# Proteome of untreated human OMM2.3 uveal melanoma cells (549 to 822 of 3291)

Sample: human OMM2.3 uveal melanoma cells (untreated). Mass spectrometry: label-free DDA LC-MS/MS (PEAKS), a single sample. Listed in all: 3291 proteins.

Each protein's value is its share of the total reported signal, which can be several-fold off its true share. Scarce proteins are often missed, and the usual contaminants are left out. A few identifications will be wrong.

| Rank | Gene name | Protein | Abundance (%) |
| --- | --- | --- | --- |
| 549 | SART1 | U4/U6.U5 tri-snRNP-associated protein 1 | 0.032 |
| 550 | RTCB | RNA-splicing ligase RtcB homolog | 0.032 |
| 551 | LYAR | Cell growth-regulating nucleolar protein | 0.032 |
| 552 | HSD17B11 | Estradiol 17-beta-dehydrogenase 11 | 0.032 |
| 553 | EIF2S2 | Eukaryotic translation initiation factor 2 subunit 2 | 0.032 |
| 554 | BOP1 | Ribosome biogenesis protein BOP1 | 0.032 |
| 555 | ACAD9 | Complex I assembly factor ACAD9, mitochondrial | 0.032 |
| 556 | PSMB7 | Proteasome subunit beta type-7 | 0.032 |
| 557 | SYNCRIP | Heterogeneous nuclear ribonucleoprotein Q | 0.032 |
| 558 | STX7 | Syntaxin-7 | 0.032 |
| 559 | ACTR3 | Actin-related protein 3 | 0.032 |
| 560 | OPA1 | Dynamin-like 120 kDa protein mitochondrial | 0.031 |
| 561 | DHCR24 | Delta(24)-sterol reductase | 0.031 |
| 562 | ME2 | Malic enzyme | 0.031 |
| 563 | RPL29 | Large ribosomal subunit protein eL29 | 0.031 |
| 564 | RBM3 | RNA-binding protein 3 | 0.031 |
| 565 | NDUFS2 | NADH dehydrogenase [ubiquinone] iron-sulfur protein 2, mitochondrial | 0.031 |
| 566 | HSD17B12 | Very-long-chain 3-oxoacyl-CoA reductase | 0.031 |
| 567 | APEX1 | DNA repair nuclease/redox regulator APEX1 | 0.031 |
| 568 | PON2 | Paraoxonase 2 isoform CRA_a | 0.031 |
| 569 | ADNP | Activity-dependent neuroprotector homeobox protein | 0.031 |
| 570 | NUP155 | Nuclear pore complex protein Nup155 | 0.031 |
| 571 | FKBP4 | Peptidyl-prolyl cis-trans isomerase FKBP4 | 0.031 |
| 572 | EIF3B | Eukaryotic translation initiation factor 3 subunit B | 0.031 |
| 573 | DDX1 | ATP-dependent RNA helicase DDX1 | 0.031 |
| 574 | ATP6V1B2 | V-type proton ATPase subunit B, brain isoform | 0.031 |
| 575 | GSTO1 | Glutathione S-transferase omega-1 | 0.03 |
| 576 | SAMM50 | Sorting and assembly machinery component 50 homolog | 0.03 |
| 577 | PAGE1 | P antigen family member 1 | 0.03 |
| 578 | RPL38 | Large ribosomal subunit protein eL38 | 0.03 |
| 579 | MLEC | Malectin | 0.03 |
| 580 | MESD | LRP chaperone MESD | 0.03 |
| 581 | PPP2R1A | Serine/threonine-protein phosphatase 2A 65 kDa regulatory subunit A alpha isoform | 0.03 |
| 582 | SNRNP40 | U5 small nuclear ribonucleoprotein 40 kDa protein | 0.03 |
| 583 | CNP | 2',3'-cyclic-nucleotide 3'-phosphodiesterase | 0.03 |
| 584 | MSH2 | DNA mismatch repair protein Msh2 | 0.03 |
| 585 | ESYT1 | Extended synaptotagmin-1 | 0.03 |
| 586 | SF1 | Splicing factor 1 | 0.03 |
| 587 | SNRPD3 | Small nuclear ribonucleoprotein Sm D3 | 0.03 |
| 588 | STAM | Signal transducing adapter molecule 1 | 0.03 |
| 589 | CNN3 | Calponin-3 | 0.03 |
| 590 | PGM1 | Phosphoglucomutase-1 | 0.03 |
| 591 | RBM28 | RNA-binding protein 28 | 0.03 |
| 592 | TIMM50 | Mitochondrial import inner membrane translocase subunit TIM50 | 0.03 |
| 593 | RARS1 | Arginine--tRNA ligase, cytoplasmic | 0.029 |
| 594 | HEATR1 | HEAT repeat-containing protein 1 | 0.029 |
| 595 | UBA2 | SUMO-activating enzyme subunit 2 | 0.029 |
| 596 | AARS2 | Alanine--tRNA ligase, mitochondrial | 0.029 |
| 597 | OGDH | 2-oxoglutarate dehydrogenase complex component E1 | 0.029 |
| 598 | ARPC2 | Actin-related protein 2/3 complex subunit 2 | 0.029 |
| 599 | CAPZA1 | F-actin-capping protein subunit alpha-1 | 0.029 |
| 600 | EMC1 | ER membrane protein complex subunit 1 | 0.029 |
| 601 | PSME3 | Proteasome activator complex subunit 3 | 0.029 |
| 602 | CTSA | Lysosomal protective protein | 0.029 |
| 603 | LARS1 | Leucine--tRNA ligase, cytoplasmic | 0.029 |
| 604 | GLO1 | Lactoylglutathione lyase | 0.029 |
| 605 | ACOT7 | Cytosolic acyl coenzyme A thioester hydrolase | 0.029 |
| 606 | G3BP1 | Ras GTPase-activating protein-binding protein 1 | 0.029 |
| 607 | ATP1B1 | Sodium/potassium-transporting ATPase subunit beta-1 | 0.029 |
| 608 | U2SURP | U2 snRNP-associated SURP motif-containing protein | 0.029 |
| 609 | GNAS | Guanine nucleotide-binding protein G(s) subunit alpha isoforms short | 0.029 |
| 610 | GRSF1 | G-rich sequence factor 1 | 0.029 |
| 611 | WDR12 | Ribosome biogenesis protein WDR12 | 0.029 |
| 612 | CPOX | Oxygen-dependent coproporphyrinogen-III oxidase, mitochondrial | 0.028 |
| 613 | XPO1 | Exportin-1 | 0.028 |
| 614 | ELOB | Elongin-B | 0.028 |
| 615 | PSMC4 | 26S proteasome regulatory subunit 6B | 0.028 |
| 616 | SPCS2 | Signal peptidase complex subunit 2 | 0.028 |
| 617 | PSMA4 | Proteasome subunit alpha type-4 | 0.028 |
| 618 | CEBPZ | CCAAT/enhancer-binding protein zeta | 0.028 |
| 619 | POLDIP3 | Polymerase delta-interacting protein 3 | 0.028 |
| 620 | ARL6IP5 | PRA1 family protein 3 | 0.028 |
| 621 | FN1 | Fibronectin | 0.028 |
| 622 | PGRMC2 | Membrane-associated progesterone receptor component 2 | 0.028 |
| 623 | RANBP2 | E3 SUMO-protein ligase RanBP2 | 0.028 |
| 624 | MSH6 | DNA mismatch repair protein Msh6 | 0.028 |
| 625 | MT-CO2 | Cytochrome c oxidase subunit 2 | 0.028 |
| 626 | HDLBP | Vigilin | 0.028 |
| 627 | DLAT | Dihydrolipoyllysine-residue acetyltransferase component of pyruvate dehydrogenase complex, mitochondrial | 0.028 |
| 628 | NACA | Nascent polypeptide-associated complex subunit alpha, muscle-specific form | 0.028 |
| 629 | PAICS | Multifunctional protein ADE2 | 0.028 |
| 630 | WDR1 | WD repeat-containing protein 1 | 0.027 |
| 631 | SRSF6 | Serine/arginine-rich splicing factor 6 | 0.027 |
| 632 | ATP5PB | ATP synthase peripheral stalk subunit b, mitochondrial | 0.027 |
| 633 | CYB5R1 | NADH-cytochrome b5 reductase 1 | 0.027 |
| 634 | CLPP | ATP-dependent Clp protease proteolytic subunit, mitochondrial | 0.027 |
| 635 | RUVBL1 | RuvB-like 1 | 0.027 |
| 636 | RAB6A | Ras-related protein Rab-6A | 0.027 |
| 637 | MRTO4 | mRNA turnover protein 4 homolog | 0.027 |
| 638 | FTSJ3 | pre-rRNA 2'-O-ribose RNA methyltransferase FTSJ3 | 0.027 |
| 639 | TAGLN2 | Transgelin-2 | 0.027 |
| 640 | PMPCB | Mitochondrial-processing peptidase subunit beta | 0.027 |
| 641 | LAMP2 | Lysosome-associated membrane glycoprotein 2 | 0.027 |
| 642 | CLPB | Mitochondrial disaggregase | 0.027 |
| 643 | PSMC3 | 26S proteasome regulatory subunit 6A | 0.027 |
| 644 | CDC37 | Hsp90 co-chaperone Cdc37 | 0.027 |
| 645 | AUP1 | Lipid droplet-regulating VLDL assembly factor AUP1 | 0.027 |
| 646 | ASAH1 | Acid ceramidase | 0.027 |
| 647 | EIF3I | Eukaryotic translation initiation factor 3 subunit I | 0.026 |
| 648 | SUCLG2 | Succinate--CoA ligase [GDP-forming] subunit beta, mitochondrial | 0.026 |
| 649 | PSMC6 | 26S proteasome regulatory subunit 10B | 0.026 |
| 650 | CTSB | Cathepsin B | 0.026 |
| 651 | GPNMB | Transmembrane glycoprotein NMB | 0.026 |
| 652 | HK1 | Hexokinase-1 | 0.026 |
| 653 | RBBP7 | Histone-binding protein RBBP7 | 0.026 |
| 654 | DDX24 | ATP-dependent RNA helicase DDX24 | 0.026 |
| 655 | TARDBP | TAR DNA-binding protein 43 | 0.026 |
| 656 | FABP5 | Fatty acid-binding protein 5 | 0.026 |
| 657 | TRMT10C | tRNA methyltransferase 10 homolog C | 0.026 |
| 658 | HMGB2 | High mobility group protein B2 | 0.026 |
| 659 | NKRF | NF-kappa-B-repressing factor | 0.025 |
| 660 | RPS21 | 40S ribosomal protein S21 | 0.025 |
| 661 | AHCYL1 | S-adenosylhomocysteine hydrolase-like protein 1 | 0.025 |
| 662 | TMEM33 | Transmembrane protein 33 | 0.025 |
| 663 | MANF | Mesencephalic astrocyte-derived neurotrophic factor | 0.025 |
| 664 | CHCHD3 | MICOS complex subunit MIC19 | 0.025 |
| 665 | PDS5A | Sister chromatid cohesion protein PDS5 homolog A | 0.025 |
| 666 | SRSF9 | Serine/arginine-rich splicing factor 9 | 0.025 |
| 667 | HNRNPL | Heterogeneous nuclear ribonucleoprotein L | 0.025 |
| 668 | ACOT13 | Acyl-coenzyme A thioesterase 13 | 0.025 |
| 669 | USP7 | Ubiquitin carboxyl-terminal hydrolase 7 | 0.025 |
| 670 | CPSF6 | Cleavage and polyadenylation-specificity factor subunit 6 | 0.025 |
| 671 | NDUFA8 | NADH dehydrogenase [ubiquinone] 1 alpha subcomplex subunit 8 | 0.025 |
| 672 | SLC25A3 | Solute carrier family 25 member 3 | 0.025 |
| 673 | NUDT21 | Cleavage and polyadenylation specificity factor subunit 5 | 0.025 |
| 674 | RPL36 | Large ribosomal subunit protein eL36 | 0.025 |
| 675 | SAFB2 | Scaffold attachment factor B2 | 0.025 |
| 676 | NDUFA4 | Cytochrome c oxidase subunit NDUFA4 | 0.025 |
| 677 | SMC4 | Structural maintenance of chromosomes protein | 0.025 |
| 678 | HACD3 | Very-long-chain (3R)-3-hydroxyacyl-CoA dehydratase 3 | 0.024 |
| 679 | RFC4 | Replication factor C subunit 4 | 0.024 |
| 680 | SERBP1 | SERPINE1 mRNA-binding protein 1 | 0.024 |
| 681 | EWSR1 | RNA-binding protein EWS | 0.024 |
| 682 | MARCKSL1 | MARCKS-related protein | 0.024 |
| 683 | ERH | Enhancer of rudimentary homolog | 0.024 |
| 684 | ECM1 | Extracellular matrix protein 1 | 0.024 |
| 685 | SAP18 | Histone deacetylase complex subunit SAP18 | 0.024 |
| 686 | EIF5A | Eukaryotic translation initiation factor 5A-1 | 0.024 |
| 687 | TCERG1 | Transcription elongation regulator 1 | 0.024 |
| 688 | ZFR | Zinc finger RNA-binding protein | 0.024 |
| 689 | CCDC47 | PAT complex subunit CCDC47 | 0.024 |
| 690 | GNL3 | Guanine nucleotide-binding protein-like 3 | 0.024 |
| 691 | RRP12 | RRP12-like protein | 0.024 |
| 692 | RPA1 | Replication protein A 70 kDa DNA-binding subunit | 0.024 |
| 693 | MLANA | Melanoma antigen recognized by T-cells 1 | 0.024 |
| 694 | CYP51A1 | Lanosterol 14-alpha demethylase | 0.024 |
| 695 | ACOT1 | Acyl-coenzyme A thioesterase 1 | 0.024 |
| 696 | COPA | Coatomer subunit alpha | 0.024 |
| 697 | RPS23 | Small ribosomal subunit protein uS12 | 0.024 |
| 698 | TSFM | Elongation factor Ts, mitochondrial | 0.024 |
| 699 | SDF4 | 45 kDa calcium-binding protein | 0.024 |
| 700 | CLPTM1 | Putative lipid scramblase CLPTM1 | 0.024 |
| 701 | ECH1 | Delta(3,5)-Delta(2,4)-dienoyl-CoA isomerase, mitochondrial | 0.024 |
| 702 | CSE1L | Exportin-2 | 0.023 |
| 703 | SRSF5 | Serine/arginine-rich splicing factor 5 | 0.023 |
| 704 | LEMD2 | LEM domain-containing protein 2 | 0.023 |
| 705 | RAC1 | Ras-related C3 botulinum toxin substrate 1 | 0.023 |
| 706 | ZMPSTE24 | CAAX prenyl protease 1 homolog | 0.023 |
| 707 | SEPTIN11 | Septin-11 | 0.023 |
| 708 | PGD | 6-phosphogluconate dehydrogenase, decarboxylating | 0.023 |
| 709 | EPHX1 | Epoxide hydrolase 1 | 0.023 |
| 710 | EIF4B | Eukaryotic translation initiation factor 4B | 0.023 |
| 711 | PES1 | Pescadillo homolog | 0.023 |
| 712 | MAVS | Mitochondrial antiviral-signaling protein | 0.023 |
| 713 | SRSF10 | Serine/arginine-rich-splicing factor 10 | 0.023 |
| 714 | SPCS3 | Signal peptidase complex subunit 3 | 0.023 |
| 715 | PSMB6 | Proteasome subunit beta type-6 | 0.023 |
| 716 | PACSIN2 | Protein kinase C and casein kinase substrate in neurons protein 2 | 0.023 |
| 717 | RAB5C | Ras-related protein Rab-5C | 0.023 |
| 718 | ARF3 | ADP-ribosylation factor 3 | 0.023 |
| 719 | A0A096LPI6 | Uncharacterized protein | 0.023 |
| 720 | SMARCC1 | SWI/SNF complex subunit SMARCC1 | 0.023 |
| 721 | SLC12A4 | Solute carrier family 12 member 4 | 0.023 |
| 722 | ANXA4 | Annexin | 0.022 |
| 723 | GATAD2A | Transcriptional repressor p66-alpha | 0.022 |
| 724 | IFI16 | Gamma-interferon-inducible protein 16 | 0.022 |
| 725 | NEU1 | Sialidase-1 | 0.022 |
| 726 | POP1 | Ribonucleases P/MRP protein subunit POP1 | 0.022 |
| 727 | SLC35B2 | Adenosine 3'-phospho 5'-phosphosulfate transporter 1 | 0.022 |
| 728 | SMARCA4 | Transcription activator BRG1 | 0.022 |
| 729 | GMPS | GMP synthase [glutamine-hydrolyzing] | 0.022 |
| 730 | MYL6 | Myosin light polypeptide 6 | 0.022 |
| 731 | VAPB | Vesicle-associated membrane protein-associated protein B/C | 0.022 |
| 732 | TMEM214 | Transmembrane protein 214 | 0.022 |
| 733 | TLN1 | Talin-1 | 0.022 |
| 734 | SAE1 | SUMO-activating enzyme subunit 1 | 0.022 |
| 735 | USP14 | Ubiquitin carboxyl-terminal hydrolase 14 | 0.022 |
| 736 | ERP44 | Endoplasmic reticulum resident protein 44 | 0.022 |
| 737 | PDS5B | Sister chromatid cohesion protein PDS5 homolog B | 0.022 |
| 738 | TXNDC12 | Thioredoxin domain-containing protein 12 | 0.022 |
| 739 | SEPTIN7 | Septin-7 | 0.022 |
| 740 | SMARCC2 | SWI/SNF complex subunit SMARCC2 | 0.022 |
| 741 | RRP9 | U3 small nucleolar RNA-interacting protein 2 | 0.022 |
| 742 | DDT | D-dopachrome decarboxylase | 0.022 |
| 743 | UBE2L3 | Ubiquitin-conjugating enzyme E2 L3 | 0.022 |
| 744 | PPM1G | Protein phosphatase 1G | 0.022 |
| 745 | SDHB | Succinate dehydrogenase [ubiquinone] iron-sulfur subunit, mitochondrial | 0.021 |
| 746 | UGP2 | UTP--glucose-1-phosphate uridylyltransferase | 0.021 |
| 747 | DHRS7 | Dehydrogenase/reductase SDR family member 7 | 0.021 |
| 748 | PUM3 | Pumilio homolog 3 | 0.021 |
| 749 | PEPD | Xaa-Pro dipeptidase | 0.021 |
| 750 | TPP1 | Tripeptidyl-peptidase 1 | 0.021 |
| 751 | BSG | Basigin | 0.021 |
| 752 | AARS1 | Alanine--tRNA ligase, cytoplasmic | 0.021 |
| 753 | APOBEC3B | DNA dC->dU-editing enzyme APOBEC-3B | 0.021 |
| 754 | WDR36 | WD repeat-containing protein 36 | 0.021 |
| 755 | PSIP1 | PC4 and SFRS1-interacting protein | 0.021 |
| 756 | BAG2 | BAG family molecular chaperone regulator 2 | 0.021 |
| 757 | RPL36AL | Ribosomal protein eL42-like | 0.021 |
| 758 | TARS1 | Threonine--tRNA ligase 1, cytoplasmic | 0.02 |
| 759 | TPX2 | Targeting protein for Xklp2 | 0.02 |
| 760 | PSMA2 | Proteasome subunit alpha type-2 | 0.02 |
| 761 | SEPTIN2 | Septin-2 | 0.02 |
| 762 | PLRG1 | Pleiotropic regulator 1 | 0.02 |
| 763 | MAGOH | Protein mago nashi homolog | 0.02 |
| 764 | SOX10 | Transcription factor SOX-10 | 0.02 |
| 765 | MAGOHB | Protein mago nashi homolog 2 | 0.02 |
| 766 | SCAMP3 | Secretory carrier-associated membrane protein 3 | 0.02 |
| 767 | RECQL | ATP-dependent DNA helicase Q1 | 0.02 |
| 768 | YWHAB | 14-3-3 protein beta/alpha | 0.02 |
| 769 | MTREX | Exosome RNA helicase MTR4 | 0.02 |
| 770 | PPA2 | Inorganic pyrophosphatase 2, mitochondrial | 0.02 |
| 771 | DNM2 | Dynamin-2 | 0.02 |
| 772 | SNRPA | U1 small nuclear ribonucleoprotein A | 0.02 |
| 773 | FUBP3 | Far upstream element-binding protein 3 | 0.02 |
| 774 | SOD1 | Superoxide dismutase [Cu-Zn] | 0.02 |
| 775 | CNPY3 | Protein canopy homolog 3 | 0.02 |
| 776 | SARNP | SAP domain-containing ribonucleoprotein | 0.02 |
| 777 | RPL26 | 60S ribosomal protein L26 | 0.02 |
| 778 | PABPN1 | Polyadenylate-binding protein 2 | 0.02 |
| 779 | API5 | Apoptosis inhibitor 5 | 0.02 |
| 780 | HSPH1 | Heat shock protein 105 kDa | 0.02 |
| 781 | STOML2 | Stomatin-like protein 2 mitochondrial | 0.02 |
| 782 | EIF6 | Eukaryotic translation initiation factor 6 | 0.019 |
| 783 | RAB21 | Ras-related protein Rab-21 | 0.019 |
| 784 | TMEM43 | Transmembrane protein 43 | 0.019 |
| 785 | SUCLA2 | Succinate--CoA ligase | 0.019 |
| 786 | MAPRE1 | Microtubule-associated protein RP/EB family member 1 | 0.019 |
| 787 | TOMM40 | Mitochondrial import receptor subunit TOM40 homolog | 0.019 |
| 788 | RIF1 | Telomere-associated protein RIF1 | 0.019 |
| 789 | CBR1 | Carbonyl reductase [NADPH] 1 | 0.019 |
| 790 | MTHFD2 | Bifunctional methylenetetrahydrofolate dehydrogenase/cyclohydrolase, mitochondrial | 0.019 |
| 791 | NIFK | MKI67 FHA domain-interacting nucleolar phosphoprotein | 0.019 |
| 792 | CKB | Creatine kinase B-type | 0.019 |
| 793 | RPS5 | 40S ribosomal protein S5 | 0.019 |
| 794 | NSFL1C | NSFL1 cofactor p47 | 0.019 |
| 795 | WARS1 | Tryptophan--tRNA ligase, cytoplasmic | 0.019 |
| 796 | TFAP2A | Transcription factor AP-2-alpha | 0.019 |
| 797 | ANP32B | Acidic leucine-rich nuclear phosphoprotein 32 family member B | 0.019 |
| 798 | RBM12 | RNA-binding protein 12 | 0.019 |
| 799 | CLPX | ATP-dependent clpX-like chaperone, mitochondrial | 0.019 |
| 800 | EIF3E | Eukaryotic translation initiation factor 3 subunit E | 0.019 |
| 801 | CSDE1 | Cold shock domain-containing protein E1 | 0.019 |
| 802 | DNAJC3 | DnaJ homolog subfamily C member 3 | 0.019 |
| 803 | AP2M1 | AP-2 complex subunit mu | 0.019 |
| 804 | SFSWAP | Splicing factor, suppressor of white-apricot homolog | 0.019 |
| 805 | PSMD11 | 26S proteasome non-ATPase regulatory subunit 11 | 0.019 |
| 806 | MRPS22 | 28S ribosomal protein S22 mitochondrial | 0.019 |
| 807 | RRP1B | Ribosomal RNA processing protein 1 homolog B | 0.019 |
| 808 | FXR1 | RNA-binding protein FXR1 | 0.019 |
| 809 | HINT1 | Adenosine 5'-monophosphoramidase HINT1 | 0.018 |
| 810 | GPX1 | Glutathione peroxidase | 0.018 |
| 811 | ABCD3 | ATP-binding cassette sub-family D member 3 | 0.018 |
| 812 | NSUN2 | RNA cytosine C(5)-methyltransferase NSUN2 | 0.018 |
| 813 | WBP11 | WW domain-binding protein 11 | 0.018 |
| 814 | NUP133 | Nuclear pore complex protein Nup133 | 0.018 |
| 815 | CYP27A1 | Sterol 26-hydroxylase, mitochondrial | 0.018 |
| 816 | RANBP3 | cDNA FLJ58549 highly similar to Ran-binding protein 3 | 0.018 |
| 817 | ANXA6 | Annexin A6 | 0.018 |
| 818 | PSMD13 | 26S proteasome non-ATPase regulatory subunit 13 | 0.018 |
| 819 | IDH1 | Isocitrate dehydrogenase [NADP] cytoplasmic | 0.018 |
| 820 | PSMB4 | Proteasome subunit beta type-4 | 0.018 |
| 821 | HIBADH | 3-hydroxyisobutyrate dehydrogenase, mitochondrial | 0.018 |
| 822 | NUP107 | Nuclear pore complex protein Nup107 | 0.018 |